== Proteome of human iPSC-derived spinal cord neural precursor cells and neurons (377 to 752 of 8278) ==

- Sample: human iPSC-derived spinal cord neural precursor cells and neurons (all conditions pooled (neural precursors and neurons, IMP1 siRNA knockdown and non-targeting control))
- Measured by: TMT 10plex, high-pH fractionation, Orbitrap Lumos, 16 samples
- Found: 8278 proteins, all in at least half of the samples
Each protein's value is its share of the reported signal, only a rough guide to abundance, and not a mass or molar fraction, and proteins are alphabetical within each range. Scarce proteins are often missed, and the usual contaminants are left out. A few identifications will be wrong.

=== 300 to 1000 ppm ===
- ABCF1 (ATP-binding cassette sub-family F member 1)
- ACAA2 (3-ketoacyl-CoA thiolase, mitochondrial)
- ACACA (Acetyl-CoA carboxylase 1)
- ACADM (Medium-chain specific acyl-CoA dehydrogenase, mitochondrial)
- ACAT1 (Acetyl-CoA acetyltransferase, mitochondrial)
- ACO1 (Cytoplasmic aconitate hydratase)
- ACTN1 (Alpha-actinin-1)
- ACTR2 (Actin-related protein 2)
- ACTR3 (Actin-related protein 3)
- ADD1 (Alpha-adducin)
- ADD2 (Beta-adducin)
- ADH5 (Alcohol dehydrogenase class-3)
- AFG3L2 (Mitochondrial inner membrane m-AAA protease component AFG3L2)
- AGRN (Agrin)
- AHCTF1 (Protein ELYS)
- AKR1B1 (Aldo-keto reductase family 1 member B1)
- ALDH2 (Aldehyde dehydrogenase, mitochondrial)
- ALDH9A1 (4-trimethylaminobutyraldehyde dehydrogenase)
- ANKFY1 (Rabankyrin-5)
- ANXA2 (Annexin A2)
- AP2A1 (AP-2 complex subunit alpha-1)
- AP2B1 (AP-2 complex subunit beta)
- AP2M1 (AP-2 complex subunit mu)
- AP3D1 (AP-3 complex subunit delta-1)
- API5 (Apoptosis inhibitor 5)
- APMAP (Adipocyte plasma membrane-associated protein)
- ARCN1 (Coatomer subunit delta)
- ARHGAP21 (Rho GTPase-activating protein 21)
- ARHGAP35 (Rho GTPase-activating protein 35)
- ARPC1A (Actin-related protein 2/3 complex subunit 1A)
- ARPC2 (Actin-related protein 2/3 complex subunit 2)
- ARVCF (Splicing regulator ARVCF)
- ATIC (Bifunctional purine biosynthesis protein ATIC)
- ATL1 (Atlastin-1)
- ATP1A1 (Sodium/potassium-transporting ATPase subunit alpha-1)
- ATP1B1 (Sodium/potassium-transporting ATPase subunit beta-1)
- ATP2B4 (Plasma membrane calcium-transporting ATPase 4)
- ATP5PD (ATP synthase peripheral stalk subunit d, mitochondrial)
- ATP6V1A (V-type proton ATPase catalytic subunit A)
- ATP6V1B2 (V-type proton ATPase subunit B, brain isoform)
- ATP6V1C1 (V-type proton ATPase subunit C 1)
- ATXN2L (Ataxin-2-like protein)
- BCAP31 (B-cell receptor-associated protein 31)
- BOD1L1 (Biorientation of chromosomes in cell division protein 1-like 1)
- BPTF (Nucleosome-remodeling factor subunit BPTF)
- BZW1 (eIF5-mimic protein 2)
- CAD (Multifunctional protein CAD)
- CADPS (Calcium-dependent secretion activator 1)
- CALU (Calumenin)
- CAP1 (Adenylyl cyclase-associated protein 1)
- CAPN1 (Calpain-1 catalytic subunit)
- CAPRIN1 (Caprin-1)
- CAPZB (F-actin-capping protein subunit beta)
- CARS1 (Cysteine--tRNA ligase, cytoplasmic)
- CASK (Peripheral plasma membrane protein CASK)
- CBX1 (Chromobox protein homolog 1)
- CCAR1 (Cell division cycle and apoptosis regulator protein 1)
- CCDC88A (Girdin)
- CDC5L (Cell division cycle 5-like protein)
- CDH2 (Cadherin-2)
- CHAMP1 (Chromosome alignment-maintaining phosphoprotein 1)
- CLIC1 (Chloride intracellular channel protein 1)
- CMAS (N-acylneuraminate cytidylyltransferase)
- CNDP2 (Cytosolic non-specific dipeptidase)
- CNP (2',3'-cyclic-nucleotide 3'-phosphodiesterase)
- CPD (Carboxypeptidase D)
- CPSF1 (Cleavage and polyadenylation specificity factor subunit 1)
- CRACD (Capping protein-inhibiting regulator of actin dynamics)
- CROCC (Rootletin)
- CS (Citrate synthase, mitochondrial)
- CTNNB1 (Catenin beta-1)
- CTNND2 (Catenin delta-2)
- CTTN (Src substrate cortactin)
- CUL1 (Cullin-1)
- CUL3 (Cullin-3)
- CUL4B (Cullin-4B)
- CUL5 (Cullin-5)
- CXADR (Coxsackievirus and adenovirus receptor)
- DAAM1 (Disheveled-associated activator of morphogenesis 1)
- DARS1 (Aspartate--tRNA ligase, cytoplasmic)
- DCHS1 (Protocadherin-16)
- DCLK1 (Serine/threonine-protein kinase DCLK1)
- DDX23 (Probable ATP-dependent RNA helicase DDX23)
- DDX42 (ATP-dependent RNA helicase DDX42)
- DDX6 (Probable ATP-dependent RNA helicase DDX6)
- DEK (Protein DEK)
- DHX30 (ATP-dependent RNA helicase DHX30)
- DIDO1 (Death-inducer obliterator 1)
- DIP2B (Disco-interacting protein 2 homolog B)
- DLD (Dihydrolipoyl dehydrogenase, mitochondrial)
- DNAJA1 (DnaJ homolog subfamily A member 1)
- DNAJC13 (DnaJ homolog subfamily C member 13)
- DNMT1 (DNA (cytosine-5)-methyltransferase 1)
- DOCK7 (Dedicator of cytokinesis protein 7)
- DYNC1I2 (Cytoplasmic dynein 1 intermediate chain 2)
- DYNC1LI1 (Cytoplasmic dynein 1 light intermediate chain 1)
- DYNC1LI2 (Cytoplasmic dynein 1 light intermediate chain 2)
- ECHS1 (Enoyl-CoA hydratase, mitochondrial)
- ECPAS (Proteasome adapter and scaffold protein ECM29)
- EDC4 (Enhancer of mRNA-decapping protein 4)
- EIF2S2 (Eukaryotic translation initiation factor 2 subunit 2)
- EIF3B (Eukaryotic translation initiation factor 3 subunit B)
- EIF3C (Eukaryotic translation initiation factor 3 subunit C)
- EIF3L (Eukaryotic translation initiation factor 3 subunit L)
- EIF4A3 (Eukaryotic initiation factor 4A-III)
- EIF4B (Eukaryotic translation initiation factor 4B)
- EIF4G3 (Eukaryotic translation initiation factor 4 gamma 3)
- EIF5 (Eukaryotic translation initiation factor 5)
- ENAH (Protein enabled homolog)
- ENO2 (Gamma-enolase)
- EPB41L1 (Band 4.1-like protein 1)
- EPB41L2 (Band 4.1-like protein 2)
- EPS15L1 (Epidermal growth factor receptor substrate 15-like 1)
- ERP29 (Endoplasmic reticulum resident protein 29)
- EZR (Ezrin)
- FARSB (Phenylalanine--tRNA ligase beta subunit)
- FAT3 (Protocadherin Fat 3)
- FDFT1 (Squalene synthase)
- FH (Fumarate hydratase, mitochondrial)
- FKBP4 (Peptidyl-prolyl cis-trans isomerase FKBP4)
- FLII (Protein flightless-1 homolog)
- FNBP1L (Formin-binding protein 1-like)
- FUBP3 (Far upstream element-binding protein 3)
- FUS (RNA-binding protein FUS)
- GARS1 (Glycine--tRNA ligase)
- GLDC (Glycine dehydrogenase (decarboxylating), mitochondrial)
- GLOD4 (Glyoxalase domain-containing protein 4)
- GMPS (GMP synthase [glutamine-hydrolyzing])
- GNAO1 (Guanine nucleotide-binding protein G(o) subunit alpha)
- GNAS (Guanine nucleotide-binding protein G(s) subunit alpha isoforms short)
- GOLGA2 (Golgin subfamily A member 2)
- GOLGA4 (Golgin subfamily A member 4)
- GPHN (Gephyrin)
- GRIPAP1 (GRIP1-associated protein 1)
- GSN (Gelsolin)
- H1-0 (Histone H1.0)
- H1-2 (Histone H1.2)
- H1-3 (Histone H1.3)
- HADHB (Trifunctional enzyme subunit beta, mitochondrial)
- HDGFL2 (Hepatoma-derived growth factor-related protein 2)
- HIP1 (Huntingtin-interacting protein 1)
- HMGA2 (High mobility group protein HMGI-C)
- HMGB2 (High mobility group protein B2)
- HMGB3 (High mobility group protein B3)
- HMGN1 (Non-histone chromosomal protein HMG-14)
- HNRNPA0 (Heterogeneous nuclear ribonucleoprotein A0)
- HNRNPAB (Heterogeneous nuclear ribonucleoprotein A/B)
- HNRNPF (Heterogeneous nuclear ribonucleoprotein F)
- HNRNPLL (Heterogeneous nuclear ribonucleoprotein L-like)
- HNRNPUL1 (Heterogeneous nuclear ribonucleoprotein U-like protein 1)
- HSD17B10 (3-hydroxyacyl-CoA dehydrogenase type-2)
- HSD17B4 (Peroxisomal multifunctional enzyme type 2)
- HSPA4L (Heat shock 70 kDa protein 4L)
- IARS2 (Isoleucine--tRNA ligase, mitochondrial)
- IGF2BP2 (Insulin-like growth factor 2 mRNA-binding protein 2)
- IK (Protein Red)
- IPO7 (Importin-7)
- IPO9 (Importin-9)
- IQGAP1 (Ras GTPase-activating-like protein IQGAP1)
- IQGAP2 (Ras GTPase-activating-like protein IQGAP2)
- ITGB1 (Integrin beta-1)
- KALRN (Kalirin)
- KARS1 (Lysine--tRNA ligase)
- KDM1A (Lysine-specific histone demethylase 1A)
- KDM3B (Lysine-specific demethylase 3B)
- KIDINS220 (Kinase D-interacting substrate of 220 kDa)
- KIF21B (Kinesin-like protein KIF21B)
- LAP3 (Cytosol aminopeptidase)
- LARP1 (La-related protein 1)
- LBR (Delta(14)-sterol reductase LBR)
- LETM1 (Mitochondrial proton/calcium exchanger protein)
- LIG3 (DNA ligase 3)
- LLGL1 (Lethal(2) giant larvae protein homolog 1)
- LONP1 (Lon protease homolog, mitochondrial)
- LRRC47 (Leucine-rich repeat-containing protein 47)
- LRRC59 (Leucine-rich repeat-containing protein 59)
- LSS (Lanosterol synthase)
- MAP6 (Microtubule-associated protein 6)
- MAPRE1 (Microtubule-associated protein RP/EB family member 1)
- MAPT (Microtubule-associated protein tau)
- MARS1 (Methionine--tRNA ligase, cytoplasmic)
- MDH1 (Malate dehydrogenase, cytoplasmic)
- MSH2 (DNA mismatch repair protein Msh2)
- MSH6 (DNA mismatch repair protein Msh6)
- MTDH (Protein LYRIC)
- MTOR (Serine/threonine-protein kinase mTOR)
- MTREX (Exosome RNA helicase MTR4)
- MYBBP1A (Myb-binding protein 1A)
- NAA15 (N-alpha-acetyltransferase 15, NatA auxiliary subunit)
- NAP1L1 (Nucleosome assembly protein 1-like 1)
- NARS1 (Asparagine--tRNA ligase, cytoplasmic)
- NAV1 (Neuron navigator 1)
- NBAS (NBAS subunit of NRZ tethering complex)
- NBEA (Neurobeachin)
- NCBP1 (Nuclear cap-binding protein subunit 1)
- NDUFS1 (NADH-ubiquinone oxidoreductase 75 kDa subunit, mitochondrial)
- NEO1 (Neogenin)
- NOP56 (Nucleolar protein 56)
- NOP58 (Nucleolar protein 58)
- NSD2 (Histone-lysine N-methyltransferase NSD2)
- NUCB1 (Nucleobindin-1)
- NUP133 (Nuclear pore complex protein Nup133)
- NUP153 (Nuclear pore complex protein Nup153)
- NUP155 (Nuclear pore complex protein Nup155)
- NUP210 (Nuclear pore membrane glycoprotein 210)
- NUP214 (Nuclear pore complex protein Nup214)
- NUP98 (Nuclear pore complex protein Nup98-Nup96)
- OGDH (2-oxoglutarate dehydrogenase complex component E1)
- OLA1 (Obg-like ATPase 1)
- OSBPL8 (Oxysterol-binding protein-related protein 8)
- OXCT1 (Succinyl-CoA:3-ketoacid coenzyme A transferase 1, mitochondrial)
- PA2G4 (Proliferation-associated protein 2G4)
- PAICS (Bifunctional phosphoribosylaminoimidazole carboxylase/phosphoribosylaminoimidazole succinocarboxamide synthetase)
- PALM (Paralemmin-1)
- PARK7 (Parkinson disease protein 7)
- PBRM1 (Protein polybromo-1)
- PC (Pyruvate carboxylase, mitochondrial)
- PDCD11 (Protein RRP5 homolog)
- PDHA1 (Pyruvate dehydrogenase E1 component subunit alpha, somatic form, mitochondrial)
- PDS5A (Sister chromatid cohesion protein PDS5 homolog A)
- PFAS (Phosphoribosylformylglycinamidine synthase)
- PFKM (ATP-dependent 6-phosphofructokinase, muscle type)
- PGAM1 (Phosphoglycerate mutase 1)
- PGM1 (Phosphoglucomutase-1)
- PGRMC1 (Membrane-associated progesterone receptor component 1)
- PHB1 (Prohibitin 1)
- PHF3 (PHD finger protein 3)
- PHIP (PH-interacting protein)
- PLAA (Phospholipase A-2-activating protein)
- PLCG1 (1-phosphatidylinositol 4,5-bisphosphate phosphodiesterase gamma-1)
- POGZ (Pogo transposable element with ZNF domain)
- POLDIP3 (Polymerase delta-interacting protein 3)
- POLR2B (DNA-directed RNA polymerase II subunit RPB2)
- POR (NADPH--cytochrome P450 reductase)
- PPA1 (Inorganic pyrophosphatase)
- PPM1G (Protein phosphatase 1G)
- PPP1R12A (Protein phosphatase 1 regulatory subunit 12A)
- PPP5C (Serine/threonine-protein phosphatase 5)
- PRDX1 (Peroxiredoxin-1)
- PRDX3 (Thioredoxin-dependent peroxide reductase, mitochondrial)
- PRDX6 (Peroxiredoxin-6)
- PREP (Prolyl endopeptidase)
- PRP4K (Serine/threonine-protein kinase PRP4 homolog)
- PRPF19 (Pre-mRNA-processing factor 19)
- PRXL2A (Peroxiredoxin-like 2A)
- PSMA1 (Proteasome subunit alpha type-1)
- PSMC4 (26S proteasome regulatory subunit 6B)
- PSMC5 (26S proteasome regulatory subunit 8)
- PSMC6 (26S proteasome regulatory subunit 10B)
- PSMD11 (26S proteasome non-ATPase regulatory subunit 11)
- PSMD12 (26S proteasome non-ATPase regulatory subunit 12)
- PSMD13 (26S proteasome non-ATPase regulatory subunit 13)
- PSMD6 (26S proteasome non-ATPase regulatory subunit 6)
- PSPC1 (Paraspeckle component 1)
- PTGES3 (Prostaglandin E synthase 3)
- PTMA (Prothymosin alpha)
- PUF60 (Poly(U)-binding-splicing factor PUF60)
- QARS1 (Glutamine--tRNA ligase)
- RAB10 (Ras-related protein Rab-10)
- RAB7A (Ras-related protein Rab-7a)
- RABGAP1 (Rab GTPase-activating protein 1)
- RAI14 (Ankycorbin)
- RAN (GTP-binding nuclear protein Ran)
- RARS1 (Arginine--tRNA ligase, cytoplasmic)
- RBBP6 (E3 ubiquitin-protein ligase RBBP6)
- RBM12B (RNA-binding protein 12B)
- RBM26 (RNA-binding protein 26)
- RBM6 (RNA-binding protein 6)
- RBMX (RNA-binding motif protein, X chromosome)
- RCC2 (Protein RCC2)
- RCN1 (Reticulocalbin-1)
- RNMT (mRNA cap guanine-N(7) methyltransferase)
- RO60 (RNA-binding protein RO60)
- ROCK2 (Rho-associated protein kinase 2)
- RPA1 (Replication protein A 70 kDa DNA-binding subunit)
- RPL17 (Large ribosomal subunit protein uL22)
- RPL24 (Large ribosomal subunit protein eL24)
- RPL28 (Large ribosomal subunit protein eL28)
- RPL5 (Large ribosomal subunit protein uL18)
- RPL7A (Large ribosomal subunit protein eL8)
- RPLP2 (Large ribosomal subunit protein P2)
- RPN2 (Dolichyl-diphosphooligosaccharide--protein glycosyltransferase subunit 2)
- RPS11 (Small ribosomal subunit protein uS17)
- RPS16 (Small ribosomal subunit protein uS9)
- RPS19 (Small ribosomal subunit protein eS19)
- RPS5 (Small ribosomal subunit protein uS7)
- RPS6 (Small ribosomal subunit protein eS6)
- RPS9 (Small ribosomal subunit protein uS4)
- RPSA (Small ribosomal subunit protein uS2)
- RRM1 (Ribonucleoside-diphosphate reductase large subunit)
- RSL1D1 (Ribosomal L1 domain-containing protein 1)
- RTN1 (Reticulon-1)
- RTRAF (RNA transcription, translation and transport factor protein)
- RUVBL1 (RuvB-like 1)
- RUVBL2 (RuvB-like 2)
- SAE1 (SUMO-activating enzyme subunit 1)
- SAFB2 (Scaffold attachment factor B2)
- SAP18 (Histone deacetylase complex subunit SAP18)
- SARM1 (NAD(+) hydrolase SARM1)
- SARS1 (Serine--tRNA ligase, cytoplasmic)
- SART1 (U4/U6.U5 tri-snRNP-associated protein 1)
- SART3 (Spliceosome associated factor 3, U4/U6 recycling protein)
- SCRN1 (Secernin-1)
- SDHA (Succinate dehydrogenase [ubiquinone] flavoprotein subunit, mitochondrial)
- SEC16A (Protein transport protein Sec16A)
- SEC24C (Protein transport protein Sec24C)
- SEC31A (Protein transport protein Sec31A)
- SEPTIN2 (Septin-2)
- SEPTIN9 (Septin-9)
- SF3A3 (Splicing factor 3A subunit 3)
- SHMT2 (Serine hydroxymethyltransferase, mitochondrial)
- SKIC3 (Superkiller complex protein 3)
- SKP1 (S-phase kinase-associated protein 1)
- SLC25A24 (Mitochondrial adenyl nucleotide antiporter SLC25A24)
- SLIT1 (Slit homolog 1 protein)
- SLK (STE20-like serine/threonine-protein kinase)
- SLTM (SAFB-like transcription modulator)
- SMARCA4 (SWI/SNF-related matrix-associated actin-dependent regulator of chromatin subfamily A member 4)
- SMARCC1 (SWI/SNF complex subunit SMARCC1)
- SMC2 (Structural maintenance of chromosomes protein 2)
- SMU1 (WD40 repeat-containing protein SMU1)
- SNRNP70 (U1 small nuclear ribonucleoprotein 70 kDa)
- SNRPD2 (Small nuclear ribonucleoprotein Sm D2)
- SOD1 (Superoxide dismutase [Cu-Zn])
- SPAG9 (C-Jun-amino-terminal kinase-interacting protein 4)
- SRGAP3 (SLIT-ROBO Rho GTPase-activating protein 3)
- SRP54 (Signal recognition particle subunit SRP54)
- SRP68 (Signal recognition particle subunit SRP68)
- SRP72 (Signal recognition particle subunit SRP72)
- SSRP1 (FACT complex subunit SSRP1)
- ST13 (Hsc70-interacting protein)
- STMN1 (Stathmin)
- STRBP (Spermatid perinuclear RNA-binding protein)
- SUCLA2 (Succinate--CoA ligase [ADP-forming] subunit beta, mitochondrial)
- SUPT5H (Transcription elongation factor SPT5)
- SUPT6H (Transcription elongation factor SPT6)
- SVIL (Supervillin)
- SYMPK (Symplekin)
- TAGLN3 (Transgelin-3)
- TARS1 (Threonine--tRNA ligase 1, cytoplasmic)
- TBCB (Tubulin-folding cofactor B)
- TCERG1 (Transcription elongation regulator 1)
- THOC2 (THO complex subunit 2)
- TLN2 (Talin-2)
- TNPO1 (Transportin-1)
- TRAP1 (Heat shock protein 75 kDa, mitochondrial)
- TRIO (Triple functional domain protein)
- TRIP12 (E3 ubiquitin-protein ligase TRIP12)
- U2SURP (U2 snRNP-associated SURP motif-containing protein)
- UBA2 (SUMO-activating enzyme subunit 2)
- UBA6 (Ubiquitin-like modifier-activating enzyme 6)
- UBAP2L (Ubiquitin-associated protein 2-like)
- UFL1 (E3 UFM1-protein ligase 1)
- UGDH (UDP-glucose 6-dehydrogenase)
- UGP2 (UTP--glucose-1-phosphate uridylyltransferase)
- UQCRC1 (Cytochrome b-c1 complex subunit 1, mitochondrial)
- UQCRC2 (Cytochrome b-c1 complex subunit 2, mitochondrial)
- USP24 (Ubiquitin carboxyl-terminal hydrolase 24)
- USP47 (Ubiquitin carboxyl-terminal hydrolase 47)
- VDAC3 (Non-selective voltage-gated ion channel VDAC3)
- VPS13C (Intermembrane lipid transfer protein VPS13C)
- VPS35 (Vacuolar protein sorting-associated protein 35)
- XPO5 (Exportin-5)
- XPO7 (Exportin-7)
- XRN2 (5'-3' exoribonuclease 2)
- YARS1 (Tyrosine--tRNA ligase, cytoplasmic)
- YBX1 (Y-box-binding protein 1)
- YWHAG (14-3-3 protein gamma)
- YWHAH (14-3-3 protein eta)
- ZC3H18 (Zinc finger CCCH domain-containing protein 18)
- ZFHX4 (Zinc finger homeobox protein 4)
- ZMYM2 (Zinc finger MYM-type protein 2)
- ZMYM4 (Zinc finger MYM-type protein 4)
- ZMYND8 (MYND-type zinc finger-containing chromatin reader ZMYND8)
- ZNF292 (Zinc finger protein 292)
- ZNF512 (Zinc finger protein 512)